**Protein changes in human Barrett's esophagus metaplasia versus adjacent squamous mucosa (rows 1–260 of 1040)**

Barrett's esophagus is a condition in which chronic acid and bile reflux causes the normal stratified squamous lining of the lower esophagus to be replaced by a columnar, gastric- or intestinal-type epithelium, which predisposes to adenocarcinoma. Metaplastic and squamous biopsies were taken from the same patients, so each patient serves as their own reference. The study focuses on redox regulation and hydrogen sulfide metabolism in this transformation.

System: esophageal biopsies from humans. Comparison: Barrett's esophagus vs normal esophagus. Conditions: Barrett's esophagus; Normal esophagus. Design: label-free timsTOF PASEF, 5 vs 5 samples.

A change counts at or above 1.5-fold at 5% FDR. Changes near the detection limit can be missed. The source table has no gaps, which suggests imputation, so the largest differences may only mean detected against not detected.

Of 3402 proteins compared, 511 were higher and 529 lower in “Barrett's esophagus” than in “Normal esophagus”.

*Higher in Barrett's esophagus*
gene name	protein id	factor	same direction in
TAGLN	Q01995	34-fold	5/5
KRT8	P05787	26-fold	5/5
GKN1	Q9NS71	20-fold	5/5
MUC5AC	P98088	19-fold	5/5
ANXA9	O76027	19-fold	5/5
S100P	P25815	18-fold	5/5
PGC	P20142	17-fold	4/5
CKB	P12277	16-fold	5/5
KRT7	P08729	15-fold	5/5
ALDH2	P05091	14-fold	5/5
KRT18	P05783	14-fold	5/5
STOM	P27105	12-fold	5/5
CEL	P19835	12-fold	5/5
CA2	P00918	12-fold	5/5
FAT1	Q14517	12-fold	5/5
LIPF	P07098	12-fold	4/5
FBP1	P09467	12-fold	5/5
TGM2	P21980	11-fold	5/5
MYH11	P35749	11-fold	5/5
SELENBP1	Q13228	11-fold	5/5
FABP1	P07148	10-fold	4/5
ALDH1A1	P00352	9.9-fold	5/5
MFSD10	Q14728	9.4-fold	5/5
KRT20	P35900	9.3-fold	5/5
ALDOB	P05062	8.1-fold	5/5
DCN	P07585	8-fold	5/5
LAMC1	P11047	7.8-fold	5/5
MYL9	P24844	7.7-fold	5/5
DDAH1	O94760	7.4-fold	5/5
HMGCS2	P54868	7.3-fold	5/5
NANS	Q9NR45	7.3-fold	5/5
GMDS	O60547	7.2-fold	5/5
ACTBL2	Q562R1	7-fold	5/5
SEPTIN9	Q9UHD8	7-fold	5/5
TCERG1	O14776	7-fold	5/5
OGN	P20774	6.7-fold	5/5
RNF20	Q5VTR2	6.6-fold	5/5
GFPT1	Q06210	6.6-fold	5/5
GALNT2	Q10471	6.4-fold	5/5
ARPC1B	O15143	6.3-fold	5/5
KRT73	Q86Y46	6.2-fold	5/5
TTN	Q8WZ42	6.1-fold	5/5
VPS26B	Q4G0F5	6.1-fold	5/5
HPGD	P15428	6.1-fold	5/5
COL6A3	P12111	6-fold	5/5
BAG6	P46379	6-fold	4/5
PLEC	Q15149	6-fold	5/5
ARMCX3	Q9UH62	5.8-fold	5/5
IGKV3-20	P01619	5.8-fold	5/5
APMAP	Q9HDC9	5.8-fold	5/5
VIM	P08670	5.8-fold	5/5
AKR1B10	O60218	5.8-fold	5/5
PDIA4	P13667	5.8-fold	5/5
IDH2	P48735	5.8-fold	5/5
COL18A1	P39060	5.7-fold	5/5
TPSAB1	Q15661	5.6-fold	5/5
VSIG2	Q96IQ7	5.6-fold	5/5
LYZ	P61626	5.6-fold	5/5
COTL1	Q14019	5.5-fold	5/5
AOC3	Q16853	5.5-fold	5/5
MUC20	Q8N307	5.5-fold	5/5
COL6A2	P12110	5.5-fold	5/5
OTUD4	Q01804	5.4-fold	5/5
CAVIN1	Q6NZI2	5.4-fold	5/5
CAVIN3	Q969G5	5.3-fold	5/5
PRDX4	Q13162	5.3-fold	5/5
GKN2	Q86XP6	5.2-fold	4/5
SIPA1L3	O60292	5.2-fold	5/5
CSRP1	P21291	5.2-fold	5/5
GALM	Q96C23	5.2-fold	5/5
ANXA6	P08133	5.2-fold	4/5
ADH5	P11766	5.1-fold	5/5
FBP2	O00757	5.1-fold	5/5
COL6A1	P12109	5.1-fold	4/5
ACY1	Q03154	5.1-fold	5/5
SNX17	Q15036	5.1-fold	5/5
CCDC66	A2RUB6	5.1-fold	5/5
LUM	P51884	5-fold	5/5
LMAN1	P49257	5-fold	5/5
AKR7A3	O95154	4.9-fold	5/5
LGALS1	P09382	4.9-fold	4/5
HIBADH	P31937	4.8-fold	5/5
JCHAIN	P01591	4.8-fold	5/5
ITGA6	P23229	4.8-fold	5/5
PLIN4	Q96Q06	4.7-fold	5/5
FUBP3	Q96I24	4.7-fold	4/5
FLNA	P21333	4.6-fold	5/5
TXNDC5	Q8NBS9	4.6-fold	4/5
ANXA4	P09525	4.5-fold	5/5
HLA-C	P10321	4.5-fold	5/5
ESYT1	Q9BSJ8	4.5-fold	5/5
APCS	P02743	4.5-fold	5/5
S100A6	P06703	4.4-fold	5/5
ACTN1	P12814	4.4-fold	5/5
MYDGF	Q969H8	4.3-fold	5/5
ITGB1	P05556	4.2-fold	5/5
VSIG1	Q86XK7	4.2-fold	5/5
GALE	Q14376	4.2-fold	5/5
MANF	P55145	4.2-fold	5/5
AGR3	Q8TD06	4.2-fold	5/5
PYGB	P11216	4.2-fold	5/5
TPM1	P09493	4.2-fold	5/5
COL1A1	P02452	4.2-fold	5/5
NAE1	Q13564	4.2-fold	4/5
EPHX2	P34913	4.1-fold	5/5
EIF3F	O00303	4.1-fold	4/5
IGHM	P01871	4.1-fold	5/5
INF2	Q27J81	4.1-fold	5/5
DNAJB11	Q9UBS4	4.1-fold	5/5
EXOC7	Q9UPT5	4.1-fold	5/5
NQO1	P15559	4.1-fold	5/5
ARL6IP6	Q8N6S5	4-fold	5/5
SPCS2	Q15005	4-fold	5/5
PPP1R21	Q6ZMI0	4-fold	5/5
RPS6	P62753	4-fold	5/5
ATP1B1	P05026	3.9-fold	5/5
PYCR1	P32322	3.9-fold	5/5
MFAP4	P55083	3.9-fold	4/5
EVL	Q9UI08	3.9-fold	4/5
SDF2L1	Q9HCN8	3.9-fold	5/5
ENOPH1	Q9UHY7	3.9-fold	5/5
TMED10	P49755	3.9-fold	4/5
ACIN1	Q9UKV3	3.9-fold	4/5
PDIA5	Q14554	3.9-fold	5/5
FHL1	Q13642	3.8-fold	5/5
DSG2	Q14126	3.8-fold	5/5
EHD1	Q9H4M9	3.8-fold	4/5
ENTPD1	P49961	3.7-fold	5/5
IVD	P26440	3.7-fold	5/5
CLIC4	Q9Y696	3.7-fold	5/5

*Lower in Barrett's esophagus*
symbol	accession	factor	same direction in
KRT4	P19013	82-fold	5/5
SPRR3	Q9UBC9	62-fold	5/5
KRT15	P19012	60-fold	5/5
LIMCH1	Q9UPQ0	57-fold	5/5
CRNN	Q9UBG3	56-fold	5/5
PRKCD	Q05655	56-fold	5/5
CRABP2	P29373	50-fold	5/5
S100A9	P06702	49-fold	5/5
G6PD	P11413	49-fold	5/5
ACAT2	Q9BWD1	45-fold	5/5
KRT13	P13646	43-fold	5/5
ZNF185	O15231	42-fold	5/5
KRT6A	P02538	42-fold	5/5
KRT5	P13647	41-fold	5/5
KRT6B	P04259	40-fold	5/5
SLC25A4	P12235	39-fold	5/5
CSTA	P01040	39-fold	5/5
GBP6	Q6ZN66	36-fold	5/5
DSG3	P32926	34-fold	5/5
SBSN	Q6UWP8	31-fold	5/5
KRT16	P08779	30-fold	5/5
HECTD1	Q9ULT8	30-fold	5/5
S100A8	P05109	29-fold	5/5
TRIM29	Q14134	29-fold	5/5
CASP1	P29466	29-fold	5/5
PPL	O60437	27-fold	5/5
KRT77	Q7Z794	26-fold	5/5
PTCD3	Q96EY7	24-fold	5/5
MST1R	Q04912	24-fold	5/5
COL12A1	Q99715	24-fold	5/5
CSTB	P04080	22-fold	5/5
SERPINB3	P29508	22-fold	5/5
AHNAK2	Q8IVF2	22-fold	5/5
KBTBD11	O94819	21-fold	5/5
TGM1	P22735	20-fold	5/5
MUC21	Q5SSG8	20-fold	5/5
AKR7A2	O43488	19-fold	5/5
ECM1	Q16610	19-fold	5/5
LGALS7	P47929	18-fold	5/5
GOT1	P17174	18-fold	5/5
SFN	P31947	17-fold	5/5
TACSTD2	P09758	17-fold	5/5
POGLUT3	Q7Z4H8	17-fold	5/5
SPINK5	Q9NQ38	17-fold	5/5
PRKG1	Q13976	16-fold	5/5
CLIP2	Q9UDT6	16-fold	5/5
AFG3L2	Q9Y4W6	16-fold	5/5
IL1RN	P18510	16-fold	5/5
DSP	P15924	15-fold	5/5
AARS1	P49588	15-fold	5/5
ESYT2	A0FGR8	15-fold	5/5
QSOX1	O00391	15-fold	5/5
PFDN4	Q9NQP4	15-fold	5/5
KRT83	P78385	15-fold	5/5
TRIM47	Q96LD4	14-fold	5/5
FAM25C	B3EWG5	14-fold	5/5
KRT1	P04264	13-fold	5/5
ANXA1	P04083	12-fold	5/5
EPN2	O95208	12-fold	5/5
ITPRID2	P28290	12-fold	4/5
NDUFA10	O95299	11-fold	5/5
CLCA4	Q14CN2	11-fold	5/5
PC	P11498	11-fold	5/5
AK4	P27144	11-fold	4/5
SCGN	O76038	11-fold	5/5
NID2	Q14112	11-fold	5/5
PBDC1	Q9BVG4	11-fold	4/5
PLEKHA5	Q9HAU0	11-fold	5/5
DSC2	Q02487	10-fold	5/5
NCCRP1	Q6ZVX7	10-fold	5/5
KRT14	P02533	10-fold	4/5
ABI3BP	Q7Z7G0	10-fold	5/5
SCEL	O95171	9.7-fold	5/5
S100A16	Q96FQ6	9.6-fold	5/5
JUP	P14923	9.5-fold	5/5
CEP170B	Q9Y4F5	9.3-fold	5/5
S100A14	Q9HCY8	9.2-fold	5/5
MATN2	O00339	8.9-fold	5/5
VPS25	Q9BRG1	8.8-fold	5/5
CRYZ	Q08257	8.8-fold	5/5
COL7A1	Q02388	8.6-fold	5/5
S100A11	P31949	8.4-fold	5/5
PARP14	Q460N5	8.4-fold	5/5
MYD88	Q99836	8.4-fold	4/5
ADH7	P40394	8.4-fold	5/5
FABP5	Q01469	8.3-fold	5/5
RBM14	Q96PK6	8.2-fold	5/5
KRT75	O95678	8.2-fold	5/5
EFL1	Q7Z2Z2	7.9-fold	5/5
KLK13	Q9UKR3	7.9-fold	5/5
GOLGA5	Q8TBA6	7.9-fold	5/5
ITGA2	P17301	7.8-fold	5/5
MOGS	Q13724	7.7-fold	5/5
FAM83H	Q6ZRV2	7.4-fold	5/5
NOP14	P78316	7.4-fold	5/5
KRT78	Q8N1N4	7.2-fold	5/5
CAST	P20810	7.2-fold	5/5
VPS18	Q9P253	6.9-fold	5/5
CROCC	Q5TZA2	6.9-fold	5/5
MTTP	P55157	6.9-fold	4/5
UTRN	P46939	6.9-fold	4/5
GTF2I	P78347	6.8-fold	5/5
MYO1B	O43795	6.8-fold	5/5
CWF19L1	Q69YN2	6.7-fold	5/5
HSPB1	P04792	6.7-fold	5/5
MCM4	P33991	6.6-fold	5/5
KRT10	P13645	6.4-fold	5/5
SRRM2	Q9UQ35	6.3-fold	5/5
MRPL24	Q96A35	6.3-fold	5/5
DNPEP	Q9ULA0	6.3-fold	5/5
KRT3	P12035	6.3-fold	5/5
MSH2	P43246	6.2-fold	4/5
CRYBG1	Q9Y4K1	6.1-fold	5/5
CHGA	P10645	6.1-fold	5/5
YBX3	P16989	6-fold	5/5
ZNF638	Q14966	6-fold	5/5
ZC3H18	Q86VM9	6-fold	5/5
PALLD	Q8WX93	5.9-fold	5/5
NOP2	P46087	5.9-fold	5/5
SERPINB9	P50453	5.9-fold	5/5
TGM3	Q08188	5.8-fold	5/5
HMGCL	P35914	5.7-fold	5/5
RNF40	O75150	5.7-fold	5/5
HNMT	P50135	5.6-fold	5/5
DIAPH1	O60610	5.5-fold	4/5
PKP3	Q9Y446	5.5-fold	5/5
GCN1	Q92616	5.5-fold	5/5
LAMTOR2	Q9Y2Q5	5.5-fold	5/5
GALK1	P51570	5.5-fold	5/5
MAGED2	Q9UNF1	5.5-fold	5/5

Columnar and gastric-type proteins rise sharply, including simple-epithelium keratins 8, 18, 7 and 20, mucin 5AC, gastrokine-1, gastricsin and gastric lipase, while squamous keratins 4, 13, 5 and 15, cornulin, small proline-rich protein 3 and desmoglein-3 fall, tracking the change in epithelial type. Smooth muscle and stromal proteins such as transgelin, myosin-11, myosin light chain 9 and decorin are also higher, which likely reflects more lamina propria and muscularis mucosae in columnar biopsies rather than a change within epithelial cells.